TGGT1_211040 (Sec61beta family protein), Toxoplasma gondii

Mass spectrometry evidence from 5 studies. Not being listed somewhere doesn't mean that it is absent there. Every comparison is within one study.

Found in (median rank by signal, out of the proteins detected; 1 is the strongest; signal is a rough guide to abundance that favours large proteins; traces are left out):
- tachyzoites; rank 640 of 4400 (3 studies, 460 to 1100)
- cultured cells; rank 530 of 2600 (1 study)

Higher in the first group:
- cultured human cells; Toxoplasma gondii infection vs uninfected: quantified only in infected (n=6)